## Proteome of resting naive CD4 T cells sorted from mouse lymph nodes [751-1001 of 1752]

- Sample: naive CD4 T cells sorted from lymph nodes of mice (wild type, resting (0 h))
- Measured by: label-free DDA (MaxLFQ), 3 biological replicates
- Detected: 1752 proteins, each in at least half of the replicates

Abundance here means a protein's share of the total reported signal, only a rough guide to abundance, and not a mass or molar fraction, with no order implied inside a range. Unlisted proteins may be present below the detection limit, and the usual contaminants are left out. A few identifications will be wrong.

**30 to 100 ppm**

| gene name | protein |
| --- | --- |
| Abce1 | ATP-binding cassette sub-family E member 1 |
| Abracl | Costars family protein ABRACL |
| Acadm | Medium-chain specific acyl-CoA dehydrogenase, mitochondrial |
| Acads | Short-chain specific acyl-CoA dehydrogenase, mitochondrial |
| Acly | ATP-citrate synthase |
| Actr1a | Alpha-centractin |
| Adss2 | Adenylosuccinate synthetase isozyme 2 |
| Agk | Acylglycerol kinase, mitochondrial |
| Ahsa1 | Activator of 90 kDa heat shock protein ATPase homolog 1 |
| Aifm1 | Apoptosis-inducing factor 1, mitochondrial |
| Alb | Albumin |
| Aldh9a1 | 4-trimethylaminobutyraldehyde dehydrogenase |
| Ankrd44 | Serine/threonine-protein phosphatase 6 regulatory ankyrin repeat subunit B |
| Apeh | Acylamino-acid-releasing enzyme |
| Aprt | Adenine phosphoribosyltransferase |
| Arf6 | ADP-ribosylation factor 6 |
| Arl6ip5 | PRA1 family protein 3 |
| Arpp19/Ensa | cAMP-regulated phosphoprotein 19 |
| Atp2a2 | Sarcoplasmic/endoplasmic reticulum calcium ATPase 2 |
| Atp5pf | ATP synthase peripheral stalk subunit F6, mitochondrial |
| Bax | Apoptosis regulator BAX |
| Baz1b | Tyrosine-protein kinase BAZ1B |
| Bcat2 | Branched-chain-amino-acid aminotransferase, mitochondrial |
| Blvra | Biliverdin reductase A |
| C1qbp | Complement component 1 Q subcomponent-binding protein, mitochondrial |
| Camk2d | Calcium/calmodulin-dependent protein kinase type II subunit delta |
| Casp8 | Caspase-8 |
| Cast | Calpastatin |
| Ccar2 | Cell cycle and apoptosis regulator protein 2 |
| Ccdc88b | Coiled-coil domain-containing protein 88B |
| Cd3d | T-cell surface glycoprotein CD3 delta chain |
| Cdc5l | Cell division cycle 5-like protein |
| Cdk17 | Cyclin-dependent kinase 17 |
| Cdkn1b | Cyclin-dependent kinase inhibitor 1B |
| Celf2 | CUGBP Elav-like family member 2 |
| Chchd3 | MICOS complex subunit Mic19 |
| Chmp1b1/Chmp1b2 | Charged multivesicular body protein 1B1 |
| Chordc1 | Cysteine and histidine-rich domain-containing protein 1 |
| Chtop | Chromatin target of PRMT1 protein |
| Copb1 | Coatomer subunit beta |
| Cops7a | COP9 signalosome complex subunit 7a |
| Coro1b | Coronin-1B |
| Cpne3 | Copine-3 |
| Cpsf6 | Cleavage and polyadenylation specificity factor subunit 6 |
| Crkl | Crk-like protein |
| Ctcf | Transcriptional repressor CTCF |
| Cyb5r3 | NADH-cytochrome b5 reductase 3 |
| Dctn1 | Dynactin subunit 1 |
| Dctn2 | Dynactin subunit 2 |
| Ddx23 | Probable ATP-dependent RNA helicase DDX23 |
| Ddx39a | ATP-dependent RNA helicase DDX39A |
| Ddx47 | Probable ATP-dependent RNA helicase DDX47 |
| Dffa | DNA fragmentation factor subunit alpha |
| Dis3 | Exosome complex exonuclease RRP44 |
| Dlat | Dihydrolipoyllysine-residue acetyltransferase component of pyruvate dehydrogenase complex, mitochondrial |
| Dlst | Dihydrolipoyllysine-residue succinyltransferase component of 2-oxoglutarate dehydrogenase complex, mitochondrial |
| Dnaja1 | DnaJ homolog subfamily A member 1 |
| Dnajb1 | DnaJ homolog subfamily B member 1 |
| Dock10 | Dedicator of cytokinesis protein 10 |
| Dock11 | Dedicator of cytokinesis protein 11 |
| Dock8 | Dedicator of cytokinesis protein 8 |
| Dynll1 | Dynein light chain 1, cytoplasmic |
| Ebp | 3-beta-hydroxysteroid-Delta(8),Delta(7)-isomerase |
| Echs1 | Enoyl-CoA hydratase, mitochondrial |
| Eci1 | Enoyl-CoA delta isomerase 1, mitochondrial |
| Edf1 | Endothelial differentiation-related factor 1 |
| Eefsec | Selenocysteine-specific elongation factor |
| Ehd3 | EH domain-containing protein 3 |
| Eif1 | Eukaryotic translation initiation factor 1 |
| Eif2s1 | Eukaryotic translation initiation factor 2 subunit 1 |
| Eif3f | Eukaryotic translation initiation factor 3 subunit F |
| Eif3g | Eukaryotic translation initiation factor 3 subunit G |
| Eif3j1/Eif3j2 | Eukaryotic translation initiation factor 3 subunit J-A |
| Eif3k | Eukaryotic translation initiation factor 3 subunit K |
| Eif4g1 | Eukaryotic translation initiation factor 4 gamma 1 |
| Eif4h | Eukaryotic translation initiation factor 4H |
| Eloc | Elongin-C |
| Eno3 | Beta-enolase |
| Ephx1 | Epoxide hydrolase 1 |
| Esyt2 | Extended synaptotagmin-2 |
| Farsa | Phenylalanine--tRNA ligase alpha subunit |
| Farsb | Phenylalanine--tRNA ligase beta subunit |
| Fen1 | Flap endonuclease 1 |
| Fnbp1 | Formin-binding protein 1 |
| Frg1 | Protein FRG1 |
| G6pdx | Glucose-6-phosphate 1-dehydrogenase X |
| Gabpa | GA-binding protein alpha chain |
| Galk1 | Galactokinase |
| Galk2 | N-acetylgalactosamine kinase |
| Gars1 | Glycine--tRNA ligase |
| Gbp2 | Guanylate-binding protein 2 |
| Gbp6 | Guanylate-binding protein 6 |
| Ggct | Gamma-glutamylcyclotransferase |
| Glo1 | Lactoylglutathione lyase |
| Glyr1 | Cytokine-like nuclear factor N-PAC |
| Gpd2 | Glycerol-3-phosphate dehydrogenase, mitochondrial |
| Gpx1 | Glutathione peroxidase 1 |
| Grk2 | Beta-adrenergic receptor kinase 1 |
| Gspt1/Gspt2 | Eukaryotic peptide chain release factor GTP-binding subunit ERF3A |
| H3-3a/H3-5 | Histone H3.3 |
| Hacd3 | Very-long-chain (3R)-3-hydroxyacyl-CoA dehydratase 3 |
| Hadh | Hydroxyacyl-coenzyme A dehydrogenase, mitochondrial |
| Hal | Histidine ammonia-lyase |
| Hdac2 | Histone deacetylase 2 |
| Hibch | 3-hydroxyisobutyryl-CoA hydrolase, mitochondrial |
| Hmgb3 | High mobility group protein B3 |
| Hmox2 | Heme oxygenase 2 |
| Hnrnpdl | Heterogeneous nuclear ribonucleoprotein D-like |
| Hnrnpll | Heterogeneous nuclear ribonucleoprotein L-like |
| Hpcal1 | Hippocalcin-like protein 1 |
| Hsd11b1 | 11-beta-hydroxysteroid dehydrogenase 1 |
| Hyou1 | Hypoxia up-regulated protein 1 |
| Ide | Insulin-degrading enzyme |
| Idh3b | Isocitrate dehydrogenase |
| Igtp | Immunity-related GTPase family M protein 3 |
| Ilf2 | Interleukin enhancer-binding factor 2 |
| Impdh2 | Inosine-5'-monophosphate dehydrogenase 2 |
| Ipo5 | Importin-5 |
| Isoc1 | Isochorismatase domain-containing protein 1 |
| Ivd | Isovaleryl-CoA dehydrogenase, mitochondrial |
| Kcnab2 | Voltage-gated potassium channel subunit beta-2 |
| Kif5b | Kinesin-1 heavy chain |
| Lcp2 | Lymphocyte cytosolic protein 2 |
| Letm1 | Mitochondrial proton/calcium exchanger protein |
| Lgals9 | Galectin-9 |
| Lnpep | Leucyl-cystinyl aminopeptidase |
| Lrpprc | Leucine-rich PPR motif-containing protein, mitochondrial |
| Lrrc59 | Leucine-rich repeat-containing protein 59 |
| Lrrfip1 | Leucine-rich repeat flightless-interacting protein 1 |
| Lsm3 | U6 snRNA-associated Sm-like protein LSm3 |
| Lsm4 | U6 snRNA-associated Sm-like protein LSm4 |
| Luc7l3 | Luc7-like protein 3 |
| Mapk1 | Mitogen-activated protein kinase 1 |
| Mars1 | Methionine--tRNA ligase, cytoplasmic |
| Mbnl1/Mbnl2 | Muscleblind-like protein 1 |
| Mob1a/Mob1b | MOB kinase activator 1A |
| Mtrex | Exosome RNA helicase MTR4 |
| Napa | Alpha-soluble NSF attachment protein |
| Ndufs2 | NADH dehydrogenase [ubiquinone] iron-sulfur protein 2, mitochondrial |
| Ndufs3 | NADH dehydrogenase [ubiquinone] iron-sulfur protein 3, mitochondrial |
| Nhp2 | H/ACA ribonucleoprotein complex subunit 2 |
| Npm3 | Nucleoplasmin-3 |
| Nsfl1c | NSFL1 cofactor p47 |
| Nsun2 | RNA cytosine C(5)-methyltransferase NSUN2 |
| Nucks1 | Nuclear ubiquitous casein and cyclin-dependent kinase substrate 1 |
| Nudt21 | Cleavage and polyadenylation specificity factor subunit 5 |
| Nup155 | Nuclear pore complex protein Nup155 |
| Ola1 | Obg-like ATPase 1 |
| Pabpn1 | Polyadenylate-binding protein 2 |
| Pcna | Proliferating cell nuclear antigen |
| Pdcd10 | Programmed cell death protein 10 |
| Pdk1 | [Pyruvate dehydrogenase (acetyl-transferring)] kinase isozyme 1, mitochondrial |
| Pds5a | Sister chromatid cohesion protein PDS5 homolog A |
| Pds5b | Sister chromatid cohesion protein PDS5 homolog B |
| Pfas | Phosphoribosylformylglycinamidine synthase |
| Pgm1 | Phosphoglucomutase-1 |
| Pip4k2a | Phosphatidylinositol 5-phosphate 4-kinase type-2 alpha |
| Plaa | Phospholipase A-2-activating protein |
| Pml | Protein PML |
| Pnkp | Bifunctional polynucleotide phosphatase/kinase |
| Pnn | Pinin |
| Poldip3 | Polymerase delta-interacting protein 3 |
| Ppid | Peptidyl-prolyl cis-trans isomerase D |
| Ppp1cc | Serine/threonine-protein phosphatase PP1-gamma catalytic subunit |
| Ppp2r2a | Serine/threonine-protein phosphatase 2A 55 kDa regulatory subunit B alpha isoform |
| Ppp6c | Serine/threonine-protein phosphatase 6 catalytic subunit |
| Prkcb | Protein kinase C beta type |
| Prkcq | Protein kinase C theta type |
| Prpf40a | Pre-mRNA-processing factor 40 homolog A |
| Prpf6 | Pre-mRNA-processing factor 6 |
| Psma2 | Proteasome subunit alpha type-2 |
| Psmb10 | Proteasome subunit beta type-10 |
| Psmb6 | Proteasome subunit beta type-6 |
| Psmb7 | Proteasome subunit beta type-7 |
| Psmc4 | 26S proteasome regulatory subunit 6B |
| Psmd1 | 26S proteasome non-ATPase regulatory subunit 1 |
| Psmd14 | 26S proteasome non-ATPase regulatory subunit 14 |
| Psmd4 | 26S proteasome non-ATPase regulatory subunit 4 |
| Psmd5 | 26S proteasome non-ATPase regulatory subunit 5 |
| Psmd7 | 26S proteasome non-ATPase regulatory subunit 7 |
| Ptpa | Serine/threonine-protein phosphatase 2A activator |
| Pura | Transcriptional activator protein Pur-alpha |
| Pycr2 | Pyrroline-5-carboxylate reductase 2 |
| Rab10 | Ras-related protein Rab-10 |
| Rab14 | Ras-related protein Rab-14 |
| Rad21 | Double-strand-break repair protein rad21 homolog |
| Ranbp2 | E3 SUMO-protein ligase RanBP2 |
| Rigi | Antiviral innate immune response receptor RIG-I |
| Rnps1 | RNA-binding protein with serine-rich domain 1 |
| Rps26 | Small ribosomal subunit protein eS26 |
| Rsl1d1 | Ribosomal L1 domain-containing protein 1 |
| RTRAF | RNA transcription, translation and transport factor protein |
| S100a14 | Protein S100-A14 |
| Safb | Scaffold attachment factor B1 |
| Sart3 | Spliceosome associated factor 3, U4/U6 recycling protein |
| Satb1 | DNA-binding protein SATB1 |
| Sec22b | Vesicle-trafficking protein SEC22b |
| Sec23b | Protein transport protein Sec23B |
| Sec61a1/Sec61a2 | Protein transport protein Sec61 subunit alpha isoform 1 |
| Sec61b | Protein transport protein Sec61 subunit beta |
| Sephs1 | Selenide, water dikinase 1 |
| Sf1 | Splicing factor 1 |
| Sf3a2 | Splicing factor 3A subunit 2 |
| Sh2d1a | SH2 domain-containing protein 1A |
| Skp1 | S-phase kinase-associated protein 1 |
| Slc25a11 | Mitochondrial 2-oxoglutarate/malate carrier protein |
| Smarce1 | SWI/SNF-related matrix-associated actin-dependent regulator of chromatin subfamily E member 1 |
| Smchd1 | Structural maintenance of chromosomes flexible hinge domain-containing protein 1 |
| Snrnp40 | U5 small nuclear ribonucleoprotein 40 kDa protein |
| Snrpb2 | U2 small nuclear ribonucleoprotein B'' |
| Snrpg | Small nuclear ribonucleoprotein G |
| Snrpn/Snrpb | Small nuclear ribonucleoprotein-associated protein N |
| Snw1 | SNW domain-containing protein 1 |
| Snx1 | Sorting nexin-1 |
| Snx5 | Sorting nexin-5 |
| Sod1 | Superoxide dismutase [Cu-Zn] |
| Sod2 | Superoxide dismutase [Mn], mitochondrial |
| Spcs3 | Signal peptidase complex subunit 3 |
| Srm | Spermidine synthase |
| Srsf4 | Serine/arginine-rich splicing factor 4 |
| Ssr1 | Translocon-associated protein subunit alpha |
| Ssr4 | Translocon-associated protein subunit delta |
| Strap | Serine-threonine kinase receptor-associated protein |
| Sugt1 | Protein SGT1 homolog |
| Tars1 | Threonine--tRNA ligase 1, cytoplasmic |
| Tbl1x | F-box-like/WD repeat-containing protein TBL1X |
| Tcerg1 | Transcription elongation regulator 1 |
| Thumpd1 | THUMP domain-containing protein 1 |
| Timm13 | Mitochondrial import inner membrane translocase subunit Tim13 |
| Tmed5 | Transmembrane emp24 domain-containing protein 5 |
| Tmed7 | Transmembrane emp24 domain-containing protein 7 |
| Tmed9 | Transmembrane emp24 domain-containing protein 9 |
| Tmem43 | Transmembrane protein 43 |
| Tor1aip1 | Torsin-1A-interacting protein 1 |
| Tpm4 | Tropomyosin alpha-4 chain |
| Tpp2 | Tripeptidyl-peptidase 2 |
| Trbc1 | T-cell receptor beta-1 chain C region |
| Trip11 | Thyroid hormone receptor interactor 11 |
| Txnl1 | Thioredoxin-like protein 1 |
| Uba2 | SUMO-activating enzyme subunit 2 |
| Unc79 | Protein unc-79 homolog |
| Usp7 | Ubiquitin carboxyl-terminal hydrolase 7 |
| Vapa | Vesicle-associated membrane protein-associated protein A |
| Vps35 | Vacuolar protein sorting-associated protein 35 |
| Vps4b | Vacuolar protein sorting-associated protein 4B |
| Wars1 | Tryptophan--tRNA ligase, cytoplasmic |
| Was | Actin nucleation-promoting factor WAS |
| Wdr3 | WD repeat-containing protein 3 |
| Zbp1 | Z-DNA-binding protein 1 |
| Zc3h15 | Zinc finger CCCH domain-containing protein 15 |
| Zc3hav1 | Zinc finger CCCH-type antiviral protein 1 |